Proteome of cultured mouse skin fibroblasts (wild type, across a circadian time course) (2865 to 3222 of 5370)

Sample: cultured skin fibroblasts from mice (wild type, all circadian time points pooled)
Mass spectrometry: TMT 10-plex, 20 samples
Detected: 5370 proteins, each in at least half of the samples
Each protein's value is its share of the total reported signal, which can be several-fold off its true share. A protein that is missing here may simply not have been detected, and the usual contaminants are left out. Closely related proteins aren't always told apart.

rank	gene	accession	name	share (ppm)	seen in
2865	Rcbtb2	Q99LJ7	RCC1 and BTB domain-containing protein 2	46	20/20
2866	Cog1	Q9Z160	Conserved oligomeric Golgi complex subunit 1	46	20/20
2867	Mre11	Q61216	Double-strand break repair protein MRE11	46	20/20
2868	Scaf8	Q6DID3	SR-related and CTD-associated factor 8	46	20/20
2869	Mrtfa	Q8K4J6	Myocardin-related transcription factor A	46	20/20
2870	Stx5	Q8K1E0	Syntaxin-5	46	20/20
2871	Epb41l1	Q9Z2H5	Band 4.1-like protein 1	46	20/20
2872	Yipf5	Q9EQQ2	Protein YIPF5	46	20/20
2873	Snrpf	P62307	Small nuclear ribonucleoprotein F	46	20/20
2874	Suox	Q8R086	Sulfite oxidase, mitochondrial	46	20/20
2875	Rabgef1	Q9JM13	Rab5 GDP/GTP exchange factor	46	20/20
2876	Macroh2a2	Q8CCK0	Core histone macro-H2A.2	46	20/20
2877	Bcat1	P24288	Branched-chain-amino-acid aminotransferase, cytosolic	46	20/20
2878	Mrps22	Q9CXW2	Small ribosomal subunit protein mS22	46	20/20
2879	Fcho2	Q3UQN2	F-BAR domain only protein 2	46	20/20
2880	Vipas39	Q8BGQ1	Spermatogenesis-defective protein 39 homolog	46	20/20
2881	Sf3b5	Q923D4	Splicing factor 3B subunit 5	46	20/20
2882	Tmx2	Q9D710	Thioredoxin-related transmembrane protein 2	46	20/20
2883	Ttc27	Q8CD92	Tetratricopeptide repeat protein 27	46	20/20
2884	Elmo2	Q8BHL5	Engulfment and cell motility protein 2	46	20/20
2885	Rap2c	Q8BU31	Ras-related protein Rap-2c	46	20/20
2886	Dpy30	Q99LT0	Protein dpy-30 homolog	46	20/20
2887	Zmynd8	A2A482	Protein Zmynd8	46	20/20
2888	Gtf3c2	Q8BL74	General transcription factor 3C polypeptide 2	46	20/20
2889	Vkorc1l1	Q6TEK5	Vitamin K epoxide reductase complex subunit 1-like protein 1	46	20/20
2890	Myh11	O08638	Myosin-11	46	20/20
2891	Rassf2	Q8BMS9	Ras association domain-containing protein 2	46	20/20
2892	Cog7	Q3UM29	Conserved oligomeric Golgi complex subunit 7	46	20/20
2893	Tjp2	Q9Z0U1	Tight junction protein 2	46	20/20
2894	Mob4	Q6PEB6	MOB-like protein phocein	46	20/20
2895	Yme1l1	O88967	ATP-dependent zinc metalloprotease YME1L1	46	20/20
2896	Htra1	Q9R118	Serine protease HTRA1	46	20/20
2897	Smyd5	Q3TYX3	Protein-lysine N-trimethyltransferase SMYD5	46	20/20
2898	Pdpk1	Q9Z2A0	3-phosphoinositide-dependent protein kinase 1	46	20/20
2899	Adgrg2	Q8CJ12	Adhesion G-protein coupled receptor G2	45	20/20
2900	Decr2	Q9WV68	Peroxisomal 2,4-dienoyl-CoA reductase [(3E)-enoyl-CoA-producing]	45	20/20
2901	Polr2g	P62488	DNA-directed RNA polymerase II subunit RPB7	45	20/20
2902	Plekha2	Q9ERS5	Pleckstrin homology domain-containing family A member 2	45	20/20
2903	Leo1	Q5XJE5	RNA polymerase-associated protein LEO1	45	20/20
2904	Mesd	Q9ERE7	LRP chaperone MESD	45	20/20
2905	Cpsf3	Q9QXK7	Cleavage and polyadenylation specificity factor subunit 3	45	20/20
2906	Ciapin1	Q8WTY4	Anamorsin	45	20/20
2907	Upf2	A2AT37	Regulator of nonsense transcripts 2	45	20/20
2908	Ebna1bp2	Q9D903	Probable rRNA-processing protein EBP2	45	20/20
2909	Mdp1	Q9D967	Magnesium-dependent phosphatase 1	45	20/20
2910	Fadd	Q61160	FAS-associated death domain protein	45	20/20
2911	Hars2	Q99KK9	Histidine--tRNA ligase, mitochondrial	45	20/20
2912	Abhd16a	Q9Z1Q2	Phosphatidylserine lipase ABHD16A	45	20/20
2913	Hsd17b8	P50171	(3R)-3-hydroxyacyl-CoA dehydrogenase	45	20/20
2914	Dock5	B2RY04	Dedicator of cytokinesis protein 5	45	20/20
2915	Galnt1	O08912	Polypeptide N-acetylgalactosaminyltransferase 1	45	20/20
2916	Ppp4r1	Q8K2V1	Serine/threonine-protein phosphatase 4 regulatory subunit 1	45	20/20
2917	Commd10	Q8JZY2	COMM domain-containing protein 10	45	20/20
2918	Timp1	P12032	Metalloproteinase inhibitor 1	45	20/20
2919	Ciao2b	Q9D187	Cytosolic iron-sulfur assembly component 2B	45	20/20
2920	Moxd1	Q9CXI3	DBH-like monooxygenase protein 1	45	20/20
2921	Tex10	Q3URQ0	Testis-expressed protein 10	45	20/20
2922	Plekhf1	Q3TB82	Pleckstrin homology domain-containing family F member 1	45	20/20
2923	Rpl19	P84099	Large ribosomal subunit protein eL19	45	20/20
2924	Tubg1/Tubg2	P83887	Tubulin gamma-1 chain	45	20/20
2925	Reck	Q9Z0J1	Reversion-inducing cysteine-rich protein with Kazal motifs	45	20/20
2926	Mettl13	Q91YR5	eEF1A lysine and N-terminal methyltransferase	45	20/20
2927	Arhgef19	Q8BWA8	Rho guanine nucleotide exchange factor 19	45	20/20
2928	Aass	Q99K67	Alpha-aminoadipic semialdehyde synthase, mitochondrial	45	20/20
2929	H1-0	P10922	Histone H1.0	45	20/20
2930	Xrn1	P97789	5'-3' exoribonuclease 1	45	20/20
2931	Pld3	O35405	5'-3' exonuclease PLD3	44	20/20
2932	Tmbim6	Q9D2C7	Bax inhibitor 1	44	20/20
2933	Commd5	Q8R395	COMM domain-containing protein 5	44	20/20
2934	Ube4a	E9Q735	Ubiquitin conjugation factor E4 A	44	20/20
2935	Hsbp1	Q9CQZ1	Heat shock factor-binding protein 1	44	20/20
2936	Eml3	Q8VC03	Echinoderm microtubule-associated protein-like 3	44	20/20
2937	Ptk2b	Q9QVP9	Protein-tyrosine kinase 2-beta	44	20/20
2938	Trmt2a	Q8BNV1	tRNA (uracil-5-)-methyltransferase homolog A	44	20/20
2939	Ptpn12	P35831	Tyrosine-protein phosphatase non-receptor type 12	44	20/20
2940	Znf330	Q922H9	Zinc finger protein 330	44	20/20
2941	Psmd10	Q9Z2X2	26S proteasome non-ATPase regulatory subunit 10	44	20/20
2942	Commd2	Q8BXC6	COMM domain-containing protein 2	44	20/20
2943	Bola1	Q9D8S9	BolA-like protein 1	44	20/20
2944	Wdr26	Q8C6G8	WD repeat-containing protein 26	44	20/20
2945	Man2c1	Q91W89	Alpha-mannosidase 2C1	44	20/20
2946	Tuba1c	P68373	Tubulin alpha-1C chain	44	20/20
2947	Osbpl11	Q8CI95	Oxysterol-binding protein-related protein 11	44	20/20
2948	Gga2	Q6P5E6	ADP-ribosylation factor-binding protein GGA2	44	20/20
2949	Urb1	Q571H0	Nucleolar pre-ribosomal-associated protein 1	44	20/20
2950	Efl1	Q8C0D5	Elongation factor-like GTPase 1	44	20/20
2951	Llgl1	Q80Y17	Lethal(2) giant larvae protein homolog 1	44	20/20
2952	Rnaseh2b	Q80ZV0	Ribonuclease H2 subunit B	44	20/20
2953	Tax1bp3	Q9DBG9	Tax1-binding protein 3	44	20/20
2954	Mrpl49	Q9CQ40	Large ribosomal subunit protein mL49	44	20/20
2955	Gltp	Q9JL62	Glycolipid transfer protein	44	20/20
2956	Xab2	Q9DCD2	Pre-mRNA-splicing factor SYF1	44	20/20
2957	Yy1/Yy2	Q00899	Transcriptional repressor protein YY1	44	20/20
2958	Gcc2	Q8CHG3	GRIP and coiled-coil domain-containing protein 2	44	20/20
2959	Elmo1	Q8BPU7	Engulfment and cell motility protein 1	44	20/20
2960	Zcchc24	B2RVL6	Zinc finger CCHC domain-containing protein 24	44	20/20
2961	Prpf4	Q9DAW6	U4/U6 small nuclear ribonucleoprotein Prp4	43	20/20
2962	Stx8	O88983	Syntaxin-8	43	20/20
2963	Prg4	Q9JM99	Proteoglycan 4	43	20/20
2964	Tns2	Q8CGB6	Tensin-2	43	20/20
2965	Irf2bpl	Q8K3X4	Probable E3 ubiquitin-protein ligase IRF2BPL	43	20/20
2966	Sdf2	Q9DCT5	Stromal cell-derived factor 2	43	20/20
2967	Nptn	P97300	Neuroplastin	43	20/20
2968	Fuca2	Q99KR8	Plasma alpha-L-fucosidase	43	20/20
2969	Sec24a	Q3U2P1	Protein transport protein Sec24A	43	20/20
2970	Stat5a	P42230	Signal transducer and activator of transcription 5A	43	20/20
2971	Mrps16	Q9CPX7	Small ribosomal subunit protein bS16m	43	20/20
2972	Ndufb5	Q9CQH3	NADH dehydrogenase [ubiquinone] 1 beta subcomplex subunit 5, mitochondrial	43	20/20
2973	Oga	Q9EQQ9	Protein O-GlcNAcase	43	20/20
2974	Gamt	O35969	Guanidinoacetate N-methyltransferase	43	20/20
2975	Csnk2a2	O54833	Casein kinase II subunit alpha'	43	20/20
2976	Bles03	Q8VD62	UPF0696 protein C11orf68 homolog	43	20/20
2977	Csnk1a1	Q8BK63	Casein kinase I isoform alpha	43	20/20
2978	Ptcd3	Q14C51	Small ribosomal subunit protein mS39	43	20/20
2979	Inpp5a	Q7TNC9	Inositol polyphosphate-5-phosphatase A	43	20/20
2980	Cd82	P40237	CD82 antigen	43	20/20
2981	Obsl1	D3YYU8	Obscurin-like protein 1	43	20/20
2982	Stoml2	Q99JB2	Stomatin-like protein 2, mitochondrial	43	20/20
2983	Iscu	Q9D7P6	Iron-sulfur cluster assembly enzyme ISCU	43	20/20
2984	Rnf25	Q9QZR0	E3 ubiquitin-protein ligase RNF25	43	20/20
2985	Bcr	Q6PAJ1	Breakpoint cluster region protein	43	20/20
2986	Dennd10	Q9D8N2	DENN domain-containing protein 10	43	20/20
2987	Glrx	Q9QUH0	Glutaredoxin-1	43	20/20
2988	Adi1	Q99JT9	Acireductone dioxygenase	43	20/20
2989	Irf2bp1	Q8R3Y8	Interferon regulatory factor 2-binding protein 1	43	20/20
2990	Ints9	Q8K114	Integrator complex subunit 9	43	20/20
2991	Ttn	A2ASS6	Titin	43	20/20
2992	Osgep	Q8BWU5	tRNA N6-adenosine threonylcarbamoyltransferase	43	20/20
2993	Ncoa5	Q91W39	Nuclear receptor coactivator 5	43	20/20
2994	Pum1	Q80U78	Pumilio homolog 1	43	20/20
2995	Pcyt2	Q922E4	Ethanolamine-phosphate cytidylyltransferase	43	20/20
2996	Sdhd	Q9CXV1	Succinate dehydrogenase [ubiquinone] cytochrome b small subunit, mitochondrial	43	20/20
2997	Morf4l1	P60762	Mortality factor 4-like protein 1	42	20/20
2998	Srp9	P49962	Signal recognition particle 9 kDa protein	42	20/20
2999	Fbxl20	Q9CZV8	F-box/LRR-repeat protein 20	42	20/20
3000	Ndel1	Q9ERR1	Nuclear distribution protein nudE-like 1	42	20/20
3001	Ccdc12	Q8R344	Coiled-coil domain-containing protein 12	42	20/20
3002	Ppa2	Q91VM9	Inorganic pyrophosphatase 2, mitochondrial	42	20/20
3003	Pom121	Q8K3Z9	Nuclear envelope pore membrane protein POM 121	42	20/20
3004	Nfib	P97863	Nuclear factor 1 B-type	42	20/20
3005	Papola	Q61183	Poly(A) polymerase alpha	42	20/20
3006	Babam1	Q3UI43	BRISC and BRCA1-A complex member 1	42	20/20
3007	Chchd4	Q8VEA4	Mitochondrial intermembrane space import and assembly protein 40	42	20/20
3008	Ldb1	P70662	LIM domain-binding protein 1	42	20/20
3009	Phf14	Q9D4H9	PHD finger protein 14	42	20/20
3010	Mid1	O70583	E3 ubiquitin-protein ligase Midline-1	42	20/20
3011	Ndufb11	O09111	NADH dehydrogenase [ubiquinone] 1 beta subcomplex subunit 11, mitochondrial	42	20/20
3012	Scamp1	Q8K021	Secretory carrier-associated membrane protein 1	42	20/20
3013	Tmx4	Q8C0L0	Thioredoxin-related transmembrane protein 4	42	20/20
3014	Ints7	Q7TQK1	Integrator complex subunit 7	42	20/20
3015	Cog5	Q8C0L8	Conserved oligomeric Golgi complex subunit 5	42	20/20
3016	Fam136a	Q9CR98	Protein FAM136A	42	10/20
3017	Ctdp1	Q7TSG2	RNA polymerase II subunit A C-terminal domain phosphatase	42	20/20
3018	Klc4	Q9DBS5	Kinesin light chain 4	42	20/20
3019	Rfc5	Q9D0F6	Replication factor C subunit 5	42	20/20
3020	Saal1	Q9D2C2	Protein SAAL1	42	20/20
3021	Stx6	Q9JKK1	Syntaxin-6	42	20/20
3022	Nf1	Q04690	Neurofibromin	42	20/20
3023	Rpp30	O88796	Ribonuclease P protein subunit p30	42	20/20
3024	Preb	Q9WUQ2	Guanine nucleotide-exchange factor SEC12	42	20/20
3025	Trip4	Q9QXN3	Activating signal cointegrator 1	42	20/20
3026	Las1l	A2BE28	Ribosomal biogenesis protein LAS1L	42	20/20
3027	Srpk1	O70551	SRSF protein kinase 1	42	20/20
3028	Ppp2r5e	Q61151	Serine/threonine-protein phosphatase 2A 56 kDa regulatory subunit epsilon isoform	41	20/20
3029	Fcgrt	Q61559	IgG receptor FcRn large subunit p51	41	20/20
3030	Apoo	Q9DCZ4	MICOS complex subunit Mic26	41	20/20
3031	Pcdhb17	Q91VD8	Protocadherin beta 17	41	20/20
3032	Cstf1	Q99LC2	Cleavage stimulation factor subunit 1	41	20/20
3033	Cd151	O35566	CD151 antigen	41	20/20
3034	Rida	P52760	2-iminobutanoate/2-iminopropanoate deaminase	41	20/20
3035	Adcy6	Q01341	Adenylate cyclase type 6	41	20/20
3036	Pdzd8	B9EJ80	PDZ domain-containing protein 8	41	10/20
3037	Mkrn2	Q9ERV1	E3 ubiquitin-protein ligase makorin-2	41	20/20
3038	Ascc2	Q91WR3	Activating signal cointegrator 1 complex subunit 2	41	20/20
3039	Enoph1	Q8BGB7	Enolase-phosphatase E1	41	20/20
3040	Prpf31	Q8CCF0	U4/U6 small nuclear ribonucleoprotein Prp31	41	20/20
3041	Atp1b1	P14094	Sodium/potassium-transporting ATPase subunit beta-1	41	20/20
3042	Hip1	Q8VD75	Huntingtin-interacting protein 1	41	20/20
3043	Cisd2	Q9CQB5	CDGSH iron-sulfur domain-containing protein 2	41	20/20
3044	Ripor1	Q68FE6	Rho family-interacting cell polarization regulator 1	41	20/20
3045	Trmt6	Q8CE96	tRNA (adenine(58)-N(1))-methyltransferase non-catalytic subunit TRM6	41	20/20
3046	Tgfbr2	Q62312	TGF-beta receptor type-2	41	20/20
3047	Tollip	Q9QZ06	Toll-interacting protein	41	20/20
3048	Ogdhl	E9Q7L0	Protein Ogdhl	41	20/20
3049	Pts	Q9R1Z7	6-pyruvoyl tetrahydrobiopterin synthase	41	20/20
3050	Pdcl3	Q8BVF2	Phosducin-like protein 3	41	20/20
3051	Cfap36	Q8C6E0	Cilia- and flagella-associated protein 36	41	20/20
3052	Rsf1	E9PWW9	Protein Rsf1	41	20/20
3053	Dtd1	Q9DD18	D-aminoacyl-tRNA deacylase 1	41	20/20
3054	Tns3	Q5SSZ5	Tensin-3	41	20/20
3055	Ndrg1	Q62433	Protein NDRG1	41	20/20
3056	Pank4	Q80YV4	4'-phosphopantetheine phosphatase	41	20/20
3057	Mccc1	Q99MR8	Methylcrotonoyl-CoA carboxylase subunit alpha, mitochondrial	41	20/20
3058	Cnot9	Q9JKY0	CCR4-NOT transcription complex subunit 9	41	20/20
3059	Ppp4c	P97470	Serine/threonine-protein phosphatase 4 catalytic subunit	41	20/20
3060	Tmem176b	Q9R1Q6	Transmembrane protein 176B	41	20/20
3061	Map7d2	A2AG50	MAP7 domain-containing protein 2	41	20/20
3062	Gfer	P56213	FAD-linked sulfhydryl oxidase ALR	41	20/20
3063	Specc1l	Q2KN98	Cytospin-A	41	20/20
3064	Tmem209	Q8BRG8	Transmembrane protein 209	40	20/20
3065	Ubqln4	Q99NB8	Ubiquilin-4	40	20/20
3066	Hmbs	P22907	Porphobilinogen deaminase	40	20/20
3067	Pcm1	Q9R0L6	Pericentriolar material 1 protein	40	20/20
3068	Tle3	Q08122	Transducin-like enhancer protein 3	40	20/20
3069	Noc3l	Q8VI84	Nucleolar complex protein 3 homolog	40	20/20
3070	Kri1	Q8VDQ9	Protein KRI1 homolog	40	20/20
3071	Gtf2e2	Q9D902	General transcription factor IIE subunit 2	40	20/20
3072	Jup	Q02257	Junction plakoglobin	40	20/20
3073	Ergic3	Q9CQE7	Endoplasmic reticulum-Golgi intermediate compartment protein 3	40	20/20
3074	Vps26c	O35075	Vacuolar protein sorting-associated protein 26C	40	20/20
3075	S100a1	P56565	Protein S100-A1	40	20/20
3076	Vps33a	Q9D2N9	Vacuolar protein sorting-associated protein 33A	40	20/20
3077	Tead1	P30051	Transcriptional enhancer factor TEF-1	40	20/20
3078	Gatad2a	Q8CHY6	Transcriptional repressor p66 alpha	40	20/20
3079	Arhgef40	Q3UPH7	Rho guanine nucleotide exchange factor 40	40	20/20
3080	Mboat7	Q8CHK3	Membrane-bound acylglycerophosphatidylinositol O-acyltransferase MBOAT7	40	20/20
3081	Secisbp2	Q3U1C4	Selenocysteine insertion sequence-binding protein 2	40	20/20
3082	Pum3	Q8BKS9	Pumilio homolog 3	40	20/20
3083	Ccdc43	Q9CR29	Coiled-coil domain-containing protein 43	40	20/20
3084	Pdhx	Q8BKZ9	Pyruvate dehydrogenase protein X component, mitochondrial	40	20/20
3085	Anapc13	Q8R034	Anaphase-promoting complex subunit 13	40	20/20
3086	Gabarapl2	P60521	Gamma-aminobutyric acid receptor-associated protein-like 2	40	20/20
3087	Ahcyl2	Q68FL4	Putative adenosylhomocysteinase 3	40	20/20
3088	Mrrf	Q9D6S7	Ribosome-recycling factor, mitochondrial	40	20/20
3089	Nipbl	Q6KCD5	Nipped-B-like protein	40	20/20
3090	Mcu	Q3UMR5	Calcium uniporter protein, mitochondrial	40	20/20
3091	Kctd17	E0CYQ0	MCG13350, isoform CRA_b	40	20/20
3092	Trmt11	Q9CWH5	tRNA (guanine(10)-N(2))-methyltransferase TRMT11	40	20/20
3093	Cox17	P56394	Cytochrome c oxidase copper chaperone	40	20/20
3094	Cdkn2aip	Q8BI72	CDKN2A-interacting protein	40	20/20
3095	Fer	P70451	Tyrosine-protein kinase Fer	40	20/20
3096	Pik3c3	Q6PF93	Phosphatidylinositol 3-kinase catalytic subunit type 3	39	20/20
3097	Ddx39a	Q8VDW0	ATP-dependent RNA helicase DDX39A	39	20/20
3098	Wiz	O88286	Protein Wiz	39	20/20
3099	Srpx	Q9R0M3	Sushi-repeat-containing protein SRPX	39	20/20
3100	Lrrc57	Q9D1G5	Leucine-rich repeat-containing protein 57	39	20/20
3101	Akap9	Q70FJ1	A-kinase anchor protein 9	39	20/20
3102	Tulp3	O88413	Tubby-related protein 3	39	20/20
3103	Ctif	Q6PEE2	CBP80/20-dependent translation initiation factor	39	20/20
3104	Keap1	Q9Z2X8	Kelch-like ECH-associated protein 1	39	20/20
3105	Prkar2b	P31324	cAMP-dependent protein kinase type II-beta regulatory subunit	39	20/20
3106	Snx27	Q3UHD6	Sorting nexin-27	39	20/20
3107	Xxylt1	Q3U4G3	Xyloside xylosyltransferase 1	39	20/20
3108	Cwc15	Q9JHS9	Spliceosome-associated protein CWC15 homolog	39	20/20
3109	Sppl2a	Q9JJF9	Signal peptide peptidase-like 2A	39	20/20
3110	Gale	Q8R059	UDP-glucose 4-epimerase	39	20/20
3111	Ddx47	Q9CWX9	Probable ATP-dependent RNA helicase DDX47	39	20/20
3112	Ncbp3	Q8BZR9	Nuclear cap-binding protein subunit 3	39	20/20
3113	Septin6	Q9R1T4	Septin-6	39	20/20
3114	Ephb3	P54754	Ephrin type-B receptor 3	39	20/20
3115	Hagh	Q99KB8	Hydroxyacylglutathione hydrolase, mitochondrial	39	20/20
3116	Rab3d	P35276	Ras-related protein Rab-3D	39	20/20
3117	Zc3h11a	Q6NZF1	Zinc finger CCCH domain-containing protein 11A	39	20/20
3118	Hint2	Q9D0S9	Adenosine 5'-monophosphoramidase HINT2	39	20/20
3119	Agpat5	Q9D1E8	1-acyl-sn-glycerol-3-phosphate acyltransferase epsilon	39	20/20
3120	Rab31	Q921E2	Ras-related protein Rab-31	39	20/20
3121	Ift140	E9PY46	Intraflagellar transport protein 140 homolog	39	20/20
3122	Loxl2	P58022	Lysyl oxidase homolog 2	39	20/20
3123	Galm	Q8K157	Galactose mutarotase	39	20/20
3124	Mapkapk3	Q3UMW7	MAP kinase-activated protein kinase 3	39	20/20
3125	Necap1	Q9CR95	Adaptin ear-binding coat-associated protein 1	39	20/20
3126	Babam2	Q8K3W0	BRISC and BRCA1-A complex member 2	39	20/20
3127	Slmap	Q3URD3	Sarcolemmal membrane-associated protein	39	20/20
3128	Eif4e2	Q8BMB3	Eukaryotic translation initiation factor 4E type 2	39	20/20
3129	Gcsh	Q91WK5	Glycine cleavage system H protein, mitochondrial	38	20/20
3130	Ccdc9	Q8VC31	Coiled-coil domain-containing protein 9	38	20/20
3131	Parp12	Q8BZ20	Protein mono-ADP-ribosyltransferase PARP12	38	20/20
3132	Nudt2	P56380	Bis(5'-nucleosyl)-tetraphosphatase [asymmetrical]	38	20/20
3133	Amdhd2	Q8JZV7	N-acetylglucosamine-6-phosphate deacetylase	38	20/20
3134	Celf1	P28659	CUGBP Elav-like family member 1	38	20/20
3135	Ece1	Q4PZA2	Endothelin-converting enzyme 1	38	20/20
3136	Ppil4	Q9CXG3	Peptidyl-prolyl cis-trans isomerase-like 4	38	20/20
3137	Cdkn2c	Q60772	Cyclin-dependent kinase 4 inhibitor C	38	20/20
3138	Col4a2	P08122	Collagen alpha-2(IV) chain	38	20/20
3139	Pak1ip1	Q9DCE5	p21-activated protein kinase-interacting protein 1	38	20/20
3140	Mrpl37	Q921S7	Large ribosomal subunit protein mL37	38	20/20
3141	Thbs2	Q03350	Thrombospondin-2	38	20/20
3142	Trappc2	Q9CQP2	Trafficking protein particle complex subunit 2	38	20/20
3143	Dlg5	E9Q9R9	Disks large homolog 5	38	20/20
3144	Rufy2	Q8R4C2	RUN and FYVE domain-containing protein 2	38	20/20
3145	Rnf114	Q9ET26	E3 ubiquitin-protein ligase RNF114	38	20/20
3146	Zc3h7b	F8VPP8	Protein Zc3h7b	38	20/20
3147	Dda1	Q9D9Z5	DET1- and DDB1-associated protein 1	38	20/20
3148	Hsd17b7	O88736	3-keto-steroid reductase/17-beta-hydroxysteroid dehydrogenase 7	38	20/20
3149	Anapc2	Q8BZQ7	Anaphase-promoting complex subunit 2	38	20/20
3150	Ndufs8	Q8K3J1	NADH dehydrogenase [ubiquinone] iron-sulfur protein 8, mitochondrial	38	20/20
3151	Relch	Q148V7	RAB11-binding protein RELCH	38	20/20
3152	Nr3c1	P06537	Glucocorticoid receptor	38	20/20
3153	Tom1	O88746	Target of Myb1 membrane trafficking protein	38	20/20
3154	Mrpl13	Q9D1P0	Large ribosomal subunit protein uL13m	38	20/20
3155	Hacl1	Q9QXE0	2-hydroxyacyl-CoA lyase 1	38	20/20
3156	Rras	P10833	Ras-related protein R-Ras	38	20/20
3157	Gabpa	Q00422	GA-binding protein alpha chain	38	20/20
3158	Dr1	Q91WV0	Protein Dr1	38	20/20
3159	Nat2	P50295	Arylamine N-acetyltransferase 2	38	20/20
3160	Znf706	Q9D115	Zinc finger protein 706	38	20/20
3161	Pcyt1a	P49586	Choline-phosphate cytidylyltransferase A	38	20/20
3162	Ubxn6	Q99PL6	UBX domain-containing protein 6	38	20/20
3163	Q3TQI7	Q3TQI7	Splicing factor C9orf78 homolog	38	20/20
3164	Mcrip1	Q3UGS4	Mapk-regulated corepressor-interacting protein 1	37	20/20
3165	Smap1	Q91VZ6	Stromal membrane-associated protein 1	37	20/20
3166	Rbm27	Q5SFM8	RNA-binding protein 27	37	20/20
3167	Uqcr10	Q8R1I1	Cytochrome b-c1 complex subunit 9	37	20/20
3168	Gga1	Q8R0H9	ADP-ribosylation factor-binding protein GGA1	37	20/20
3169	Elp6	Q8BK75	Elongator complex protein 6	37	20/20
3170	Efr3a	Q8BG67	Protein EFR3 homolog A	37	20/20
3171	Wdr37	Q8CBE3	WD repeat-containing protein 37	37	20/20
3172	Gphn	Q8BUV3	Gephyrin	37	20/20
3173	Pvr	Q8K094	Nectin-2	37	20/20
3174	Mpc2	Q9D023	Mitochondrial pyruvate carrier 2	37	20/20
3175	Ppp1r21	Q3TDD9	Protein phosphatase 1 regulatory subunit 21	37	20/20
3176	Cog3	Q8CI04	Conserved oligomeric Golgi complex subunit 3	37	20/20
3177	Mad2l1	Q9Z1B5	Mitotic spindle assembly checkpoint protein MAD2A	37	20/20
3178	Eogt	Q8BYW9	EGF domain-specific O-linked N-acetylglucosamine transferase	37	20/20
3179	Pofut1	Q91ZW2	GDP-fucose protein O-fucosyltransferase 1	37	20/20
3180	Fam193b	Q3U2K0	Protein FAM193B	37	20/20
3181	Alg5	Q9DB25	Dolichyl-phosphate beta-glucosyltransferase	37	20/20
3182	Reps2	Q80XA6	RalBP1-associated Eps domain-containing protein 2	37	20/20
3183	Mthfr	Q9WU20	Methylenetetrahydrofolate reductase (NADPH)	37	20/20
3184	Hgf	Q08048	Hepatocyte growth factor	37	20/20
3185	Vwa8	Q8CC88	von Willebrand factor A domain-containing protein 8	37	20/20
3186	Trim3	Q9R1R2	Tripartite motif-containing protein 3	37	20/20
3187	Sugp1	Q8CH02	SURP and G-patch domain-containing protein 1	37	20/20
3188	Slc12a9	Q99MR3	Solute carrier family 12 member 9	37	20/20
3189	Dnase2	P56542	Deoxyribonuclease-2-alpha	37	20/20
3190	Lss	Q8BLN5	Lanosterol synthase	37	20/20
3191	Mxra8	Q9DBV4	Matrix remodeling-associated protein 8	37	20/20
3192	Mtfr1l	Q9CWE0	Mitochondrial fission regulator 1-like	37	20/20
3193	Raet1d/Raet1b/Raet1a	Q9JI58	Retinoic acid early-inducible protein 1-delta	36	20/20
3194	Cers2	Q924Z4	Ceramide synthase 2	36	20/20
3195	Tsen34	Q8BMZ5	tRNA-splicing endonuclease subunit Sen34	36	20/20
3196	Atp5mj	P56379	ATP synthase F(0) complex subunit j, mitochondrial	36	20/20
3197	Cnp	P16330	2',3'-cyclic-nucleotide 3'-phosphodiesterase	36	20/20
3198	Atg4b	Q8BGE6	Cysteine protease ATG4B	36	20/20
3199	Sun1	Q9D666	SUN domain-containing protein 1	36	20/20
3200	Sik3	Q6P4S6	Serine/threonine-protein kinase SIK3	36	20/20
3201	Cdc73	Q8JZM7	Parafibromin	36	20/20
3202	Nfkb1	P25799	Nuclear factor NF-kappa-B p105 subunit	36	20/20
3203	Col12a1	Q60847	Collagen alpha-1(XII) chain	36	20/20
3204	Exoc1	Q8R3S6	Exocyst complex component 1	36	20/20
3205	IntS13	Q8QZV7	Integrator complex subunit 13	36	20/20
3206	Adprs	Q8CG72	ADP-ribosylhydrolase ARH3	36	20/20
3207	Cd81	P35762	CD81 antigen	36	20/20
3208	Pawr	Q925B0	PRKC apoptosis WT1 regulator protein	36	20/20
3209	Fdxr	Q61578	NADPH:adrenodoxin oxidoreductase, mitochondrial	36	20/20
3210	Arl6	O88848	ADP-ribosylation factor-like protein 6	36	20/20
3211	Myo9b	Q9QY06	Unconventional myosin-IXb	36	20/20
3212	Zfpl1	Q9DB43	Zinc finger protein-like 1	36	20/20
3213	Nop10	Q9CQS2	H/ACA ribonucleoprotein complex subunit 3	36	20/20
3214	Cfap418	Q3UJP5	Cilia- and flagella-associated protein 418	36	20/20
3215	Ints4	Q8CIM8	Integrator complex subunit 4	36	20/20
3216	Pum2	Q80U58	Pumilio homolog 2	36	20/20
3217	Cic	Q924A2	Protein capicua homolog	36	20/20
3218	Rbm19	Q8R3C6	Probable RNA-binding protein 19	36	20/20
3219	Ddr2	Q62371	Discoidin domain-containing receptor 2	36	20/20
3220	Paox	Q8C0L6	Peroxisomal N(1)-acetyl-spermine/spermidine oxidase	36	20/20
3221	Snapin	Q9Z266	SNARE-associated protein Snapin	36	20/20
3222	Arl6ip1	Q9JKW0	ADP-ribosylation factor-like protein 6-interacting protein 1	36	20/20